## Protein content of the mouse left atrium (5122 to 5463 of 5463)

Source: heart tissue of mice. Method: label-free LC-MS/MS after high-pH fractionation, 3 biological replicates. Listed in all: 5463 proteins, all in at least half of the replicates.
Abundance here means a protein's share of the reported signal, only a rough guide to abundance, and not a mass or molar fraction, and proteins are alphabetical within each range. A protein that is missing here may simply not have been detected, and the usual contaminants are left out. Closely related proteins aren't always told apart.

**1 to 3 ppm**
Gene name,Name
Aacs,Acetoacetyl-CoA synthetase
Abca6,ATP-binding cassette sub-family A member 6
Adgre5,CD97 antigen
Agap1,"Arf-GAP with GTPase, ANK repeat and PH domain-containing protein 1"
Alcam,CD166 antigen
Ang,Angiogenin
Ankhd1,ankyrin repeat and KH domain containing 1
Araf,Serine/threonine-protein kinase A-Raf
Armcx3,Armadillo repeat-containing X-linked protein 3
Arrb2,Beta-arrestin-2
Atg12,Ubiquitin-like protein ATG12
Aven,Cell death regulator Aven
B3glct,"Beta-1,3-glucosyltransferase"
Calcrl,Calcitonin gene-related peptide type 1 receptor
Cc2d1a,Coiled-coil and C2 domain-containing protein 1A
Ccdc18,Coiled-coil domain-containing protein 18
Ccdc88a,Girdin
Ccnt1,Cyclin-T1
Cgn,cingulin
Clec10a,"C-type lectin domain family 10, member A"
Clec1b,C-type lectin domain family 1 member B
Clip4,CAP-Gly domain-containing linker protein 4
Cmip,C-Maf-inducing protein
Cpsf1,Cleavage and polyadenylation specificity factor subunit 1
Ctss,cathepsin S
Cttnbp2nl,CTTNBP2 N-terminal-like protein
Cul7,Cullin-7
Cybc1,Cytochrome b-245 chaperone 1
Daam2,Disheveled-associated activator of morphogenesis 2
Dapk2,Death-associated protein kinase 2
Dbr1,Lariat debranching enzyme
Ddx19b,DEAD (Asp-Glu-Ala-Asp) box polypeptide 19b
Dennd4b,DENN/MADD domain containing 4B
Dlc1,deleted in liver cancer 1
Dnaaf5,Dynein axonemal assembly factor 5
Dnajc16,DnaJ homolog subfamily C member 16
Eny2,Transcription and mRNA export factor ENY2
Ergic2,Endoplasmic reticulum-Golgi intermediate compartment protein 2
Exosc1,Exosome complex component CSL4
Exosc8,Exosome complex component RRP43
Fam76b,Protein FAM76B
Fam89b,Leucine repeat adapter protein 25
Filip1l,filamin A interacting protein 1-like
Fut11,GDP-fucose protein O-fucosyltransferase 4
Gabpb1,GA-binding protein subunit beta-1
Ggact,Gamma-glutamylaminecyclotransferase
Gid8,Glucose-induced degradation protein 8 homolog
Golph3l,Golgi phosphoprotein 3-like
Gpam,"Glycerol-3-phosphate acyltransferase 1, mitochondrial"
Gtf3c4,General transcription factor 3C polypeptide 4
Gtpbp4,GTP binding protein 4
Gucy1a2,"guanylate cyclase 1, soluble, alpha 2"
Igfbp2,Insulin-like growth factor-binding protein 2
Itch,E3 ubiquitin-protein ligase Itchy
Itih5,Inter-alpha-trypsin inhibitor heavy chain H5
Itm2c,Integral membrane protein 2C
Kcnh2,"potassium voltage-gated channel, subfamily H (eag-related), member 2"
Kcnk3,Potassium channel subfamily K member 3
Kctd10,potassium channel tetramerisation domain containing 10
Kiaa2013,Uncharacterized protein KIAA2013
Kif3a,Kinesin-like protein KIF3A
Lbp,Lipopolysaccharide-binding protein
Llgl1,lethal giant larvae homolog 1 (Drosophila)
Lman2l,VIP36-like protein
Lpar1,Lysophosphatidic acid receptor 1
Lrch3,DISP complex protein LRCH3
Ltn1,E3 ubiquitin-protein ligase listerin
Ly6g6f,"lymphocyte antigen 6 complex, locus G6F"
Malsu1,Mitochondrial assembly of ribosomal large subunit protein 1
Mbd3,Methyl-CpG-binding domain protein 3
Mblac2,Acyl-coenzyme A thioesterase MBLAC2
Mcm2,DNA replication licensing factor MCM2
Mcmbp,Mini-chromosome maintenance complex-binding protein
Med1,Mediator of RNA polymerase II transcription subunit 1
Med4,Mediator of RNA polymerase II transcription subunit 4
Mettl13,eEF1A lysine and N-terminal methyltransferase
Mlf1,myeloid leukemia factor 1
Mrpl52,Large ribosomal subunit protein mL52
Mthfsl,"5, 10-methenyltetrahydrofolate synthetase-like"
Mttp,Microsomal triglyceride transfer protein large subunit
Myl6b,Myosin light chain 6B
Naaa,N-acylethanolamine-hydrolyzing acid amidase
Nab2,NGFI-A-binding protein 2
Nav1,Neuron navigator 1
Ncald,Neurocalcin-delta
Ndst1,Bifunctional heparan sulfate N-deacetylase/N-sulfotransferase 1
Nefl,Neurofilament light polypeptide
Nelfe,Negative elongation factor E
Neu3,Sialidase-3
Nf1,Neurofibromin
Nfatc1,"nuclear factor of activated T cells, cytoplasmic, calcineurin dependent 1"
Nfyc,Nuclear transcription factor Y subunit gamma
Nod1,Nucleotide-binding oligomerization domain-containing protein 1
Nol9,Polynucleotide 5'-hydroxyl-kinase NOL9
Nostrin,Nostrin
Nrip2,Nuclear receptor-interacting protein 2
Nup210,Nuclear pore membrane glycoprotein 210
Orc4,Origin recognition complex subunit 4
Pals1,Protein PALS1
Papola,Poly(A) polymerase alpha
Parg,poly (ADP-ribose) glycohydrolase
Parp10,Protein mono-ADP-ribosyltransferase PARP10
Pbrm1,polybromo 1
Pde8a,"High affinity cAMP-specific and IBMX-insensitive 3',5'-cyclic phosphodiesterase 8A"
Phax,Phosphorylated adapter RNA export protein
Pik3ca,"Phosphatidylinositol 4,5-bisphosphate 3-kinase catalytic subunit alpha isoform"
Pik3cb,"Phosphatidylinositol 4,5-bisphosphate 3-kinase catalytic subunit beta isoform"
Pld1,phospholipase D1
Pln,Phospholamban
Plod2,"procollagen lysine, 2-oxoglutarate 5-dioxygenase 2"
Plpp7,Inactive phospholipid phosphatase 7
Plxnd1,Plexin-D1
Polr2m,DNA-directed RNA polymerase II subunit GRINL1A
Pomgnt2,"Protein O-linked-mannose beta-1,4-N-acetylglucosaminyltransferase 2"
Ppcdc,Phosphopantothenoylcysteine decarboxylase
Ppig,Peptidyl-prolyl cis-trans isomerase G
Ppil3,Peptidyl-prolyl cis-trans isomerase-like 3
Prorp,Mitochondrial ribonuclease P catalytic subunit
Prrc2b,Protein PRRC2B
Psmg2,Proteasome assembly chaperone 2
Qtrt2,Queuine tRNA-ribosyltransferase accessory subunit 2
Ranbp10,RAN binding protein 10
Rasal2,RAS protein activator like 2
Rbm28,RNA-binding protein 28
Rbms1,"RNA-binding motif, single-stranded-interacting protein 1"
Rcor3,REST corepressor 3
Reps2,RALBP1 associated Eps domain containing protein 2
Rgs12,Regulator of G-protein signaling 12
Rnf141,RING finger protein 141
Rsrc2,arginine/serine-rich coiled-coil 2
Rwdd4,RWD domain-containing protein 4
Sart1,U4/U6.U5 tri-snRNP-associated protein 1
Scel,Sciellin
Selenon,Selenoprotein N
Serinc3,Serine incorporator 3
She,SH2 domain-containing adapter protein E
Slc12a9,Solute carrier family 12 member 9
Smg1,Serine/threonine-protein kinase SMG1
Smpdl3b,Acid sphingomyelinase-like phosphodiesterase 3b
Spast,Spastin
Spns1,Protein spinster homolog 1
Spry4,Protein sprouty homolog 4
Srf,Serum response factor
Srr,Serine racemase
Swi5,SWI5 recombination repair homolog (yeast)
Tbx20,T-box transcription factor TBX20
Tcea3,Transcription elongation factor A protein 3
Tep1,Telomerase protein component 1
Tfcp2,Alpha-globin transcription factor CP2
Thbs3,Thrombospondin-3
Tjap1,Tight junction-associated protein 1
Tmed8,Protein TMED8
Tmem245,transmembrane protein 245
Tnrc6b,Trinucleotide repeat-containing gene 6B protein
Tor3a,Torsin-3A
Tox4,TOX high mobility group box family member 4
Traf2,TNF receptor-associated factor 2
Trak2,"trafficking protein, kinesin binding 2"
Trim16,tripartite motif-containing 16
Uevld,Ubiquitin-conjugating enzyme E2 variant 3
Usp2,Ubiquitin carboxyl-terminal hydrolase 2
Wdr20,WD repeat-containing protein 20
Wrnip1,ATPase WRNIP1
Wtap,Wilms tumour 1-associating protein
Ybey,Endoribonuclease YbeY
Ypel5,Protein yippee-like 5
Zfp362,zinc finger protein 362
Zfyve9,"zinc finger, FYVE domain containing 9"
Zhx3,Zinc fingers and homeoboxes protein 3
Zmiz1,Zinc finger MIZ domain-containing protein 1
Znf428,Zinc finger protein 428
Znf787,Zinc finger protein 787
Znrf2,E3 ubiquitin-protein ligase ZNRF2
Zyg11b,Protein zyg-11 homolog B

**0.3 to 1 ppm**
Symbol,Protein
Acbd6,Acyl-CoA-binding domain-containing protein 6
Acp2,Lysosomal acid phosphatase
Acss3,"Acyl-CoA synthetase short-chain family member 3, mitochondrial"
Alg2,"Alpha-1,3/1,6-mannosyltransferase ALG2"
Ankrd46,Ankyrin repeat domain-containing protein 46
Ankrd52,Serine/threonine-protein phosphatase 6 regulatory ankyrin repeat subunit C
Arxes1,adipocyte-related X-chromosome expressed sequence 1
AU040320,expressed sequence AU040320
Bcar1,Breast cancer anti-estrogen resistance protein 1
Bcl10,B-cell lymphoma/leukemia 10
Bicc1,Protein bicaudal C homolog 1
Bltp3b,Bridge-like lipid transfer protein family member 3B
Bmal1,Basic helix-loop-helix ARNT-like protein 1
Ca13,Carbonic anhydrase 13
Cacna1h,"calcium channel, voltage-dependent, T type, alpha 1H subunit"
Cacnb3,"calcium channel, voltage-dependent, beta 3 subunit"
Camp,Cathelicidin antimicrobial peptide
Casp9,Caspase-9
Cd109,CD109 antigen
Cdk11b,Cyclin-dependent kinase 11B
Ceacam1,carcinoembryonic antigen-related cell adhesion molecule 1
Cenpv,Centromere protein V
Cfap20,Cilia- and flagella-associated protein 20
Clec11a,C-type lectin domain family 11 member A
Cnot4,"CCR4-NOT transcription complex, subunit 4"
Cyb5d2,Neuferricin
Cybb,NADPH oxidase 2
Ddx18,ATP-dependent RNA helicase DDX18
Ddx20,Probable ATP-dependent RNA helicase DDX20
Ddx41,Probable ATP-dependent RNA helicase DDX41
Dipk1a,Divergent protein kinase domain 1A
Dock4,Dedicator of cytokinesis protein 4
Dok2,Docking protein 2
Dtnbp1,Dysbindin
Ecd,Protein ecdysoneless homolog
Engase,Cytosolic endo-beta-N-acetylglucosaminidase
ENSMUSG00000036046,RIKEN cDNA 5031439G07 gene
ENSMUSG00000057181,Protein Njmu-R1
Epb41l1,erythrocyte protein band 4.1-like 1
Etfbkmt,Electron transfer flavoprotein beta subunit lysine methyltransferase
Extl3,exostoses (multiple)-like 3
Fam234b,Protein FAM234B
Fbxl4,F-box/LRR-repeat protein 4
Fcer1g,High affinity immunoglobulin epsilon receptor subunit gamma
Fez2,Fasciculation and elongation protein zeta-2
Fgd5,"FYVE, RhoGEF and PH domain containing 5"
Fgf13,Fibroblast growth factor 13
Fig4,Polyphosphoinositide phosphatase
Flt4,Vascular endothelial growth factor receptor 3
Folr2,Folate receptor beta
Gas7,growth arrest specific 7
Gatad2a,GATA zinc finger domain containing 2A
Gcom1,GRINL1A complex locus
Gigyf1,GRB10-interacting GYF protein 1
Gm16286,predicted gene 16286
Gmfg,Glia maturation factor gamma
Gngt2,Guanine nucleotide-binding protein G(I)/G(S)/G(O) subunit gamma-T2
Golga7,Golgin subfamily A member 7
Gpat4,Glycerol-3-phosphate acyltransferase 4
Grip2,glutamate receptor interacting protein 2
Gtf2e2,General transcription factor IIE subunit 2
Hcfc2,Host cell factor 2
Hmgn3,High mobility group nucleosome-binding domain-containing protein 3
Ifi205a,Interferon-activable protein 205-A
Inpp5b,"Type II inositol 1,4,5-trisphosphate 5-phosphatase"
Inpp5f,Phosphatidylinositide phosphatase SAC2
Ints11,Integrator complex subunit 11
Ints4,Integrator complex subunit 4
Isg20,Interferon-stimulated gene 20 kDa protein
Itprid2,Protein ITPRID2
Jcad,Junctional cadherin 5-associated protein
Keap1,Kelch-like ECH-associated protein 1
Klhl22,kelch-like 22
Larp2,"La ribonucleoprotein domain family, member 1B"
Leng1,Leukocyte receptor cluster member 1 homolog
Lmf1,Lipase maturation factor 1
Lrrc14,Leucine-rich repeat-containing protein 14
Map2k7,Dual specificity mitogen-activated protein kinase kinase 7
Map6,Microtubule-associated protein 6
Mfap1a,microfibrillar-associated protein 1A
Mfsd6,major facilitator superfamily domain containing 6
Mgmt,Methylated-DNA--protein-cysteine methyltransferase
Mnat1,CDK-activating kinase assembly factor MAT1
Mst1,Hepatocyte growth factor-like protein
Mtmr12,Myotubularin-related protein 12
Mtss1,metastasis suppressor 1
Myo1d,Unconventional myosin-Id
Ncoa1,Nuclear receptor coactivator 1
Ncoa2,Nuclear receptor coactivator 2
Ngp,Neutrophilic granule protein
Nhlrc3,NHL repeat-containing protein 3
Nhsl1,NHS-like protein 1
Nmnat1,Nicotinamide/nicotinic acid mononucleotide adenylyltransferase 1
Nob1,RNA-binding protein NOB1
Noct,Nocturnin
Nrgn,Neurogranin
Nudt17,m7GpppN-mRNA hydrolase NUDT17
Nup107,Nuclear pore complex protein Nup107
Pabir1,P2R1A-PPP2R2A-interacting phosphatase regulator 1
Pank1,Pantothenate kinase 1
Pank2,"Pantothenate kinase 2, mitochondrial"
Pcid2,PCI domain-containing protein 2
Pde4d,"phosphodiesterase 4D, cAMP specific"
Pdlim2,PDZ and LIM domain protein 2
Pex13,Peroxisomal membrane protein PEX13
Phf11,PHD finger protein 11
Phlda3,Pleckstrin homology-like domain family A member 3
Pla2g4c,Cytosolic phospholipase A2 gamma
Pld4,5'-3' exonuclease PLD4
Plin1,Perilipin-1
Prmt7,Protein arginine N-methyltransferase 7
Prpf39,PRP39 pre-mRNA processing factor 39 homolog (yeast)
Rab29,"RAB29, member RAS oncogene family"
Rabl3,Rab-like protein 3
Rassf2,Ras association domain-containing protein 2
Retsat,"All-trans-retinol 13,14-reductase"
Rfc3,Replication factor C subunit 3
Rfc5,Replication factor C subunit 5
Rnft1,E3 ubiquitin-protein ligase RNFT1
Rpl7l1,Large ribosomal subunit protein uL30-like 1
Rrp1,Ribosomal RNA processing protein 1 homolog A
S100b,Protein S100-B
Sap130,Sin3A associated protein
Saysd1,SAYSvFN domain-containing protein 1
Selenoh,Selenoprotein H
Sfxn4,Sideroflexin-4
Sgpp1,Sphingosine-1-phosphate phosphatase 1
Shroom3,shroom family member 3
Siae,sialic acid acetylesterase
Slc2a3,"Solute carrier family 2, facilitated glucose transporter member 3"
Slfn14,Protein SLFN14
Smarcd2,SWI/SNF-related matrix-associated actin-dependent regulator of chromatin subfamily D member 2
Smyd2,N-lysine methyltransferase SMYD2
Sos1,Son of sevenless homolog 1
Spats2l,"spermatogenesis associated, serine-rich 2-like"
Specc1,Cytospin-B
Specc1l,sperm antigen with calponin homology and coiled-coil domains 1-like
Spg11,Spatacsin
Spin1,Spindlin-1
St3gal5,"Lactosylceramide alpha-2,3-sialyltransferase"
Ston1,Stonin-1
Stradb,STE20-related kinase adapter protein beta
Sulf1,Extracellular sulfatase Sulf-1
Tcaf2,TRPM8 channel-associated factor 2
Tex2,Testis-expressed protein 2
Tgfbr2,TGF-beta receptor type-2
Tie1,Tyrosine-protein kinase receptor Tie-1
Tmod2,Tropomodulin-2
Tyk2,tyrosine kinase 2
Tyw5,tRNA wybutosine-synthesizing protein 5
Ube2j2,ubiquitin-conjugating enzyme E2J 2
Ube2q1,Ubiquitin-conjugating enzyme E2 Q1
Ubxn2b,UBX domain-containing protein 2B
Unc13b,Protein unc-13 homolog B
Urgcp,Up-regulator of cell proliferation
Usp11,Ubiquitin carboxyl-terminal hydrolase 11
Usp30,Ubiquitin carboxyl-terminal hydrolase 30
Vamp4,vesicle-associated membrane protein 4
Vsnl1,Visinin-like protein 1
Wfdc1,WAP four-disulfide core domain protein 1
Xrcc1,DNA repair protein XRCC1
Ybx2,Y box protein 2
Ythdc1,YTH domain-containing protein 1
Zcchc8,"zinc finger, CCHC domain containing 8"
Zfx,Zinc finger X-chromosomal protein
Znf24,Zinc finger protein 24
Znf768,Zinc finger protein 768
Znf771,Zinc finger protein 771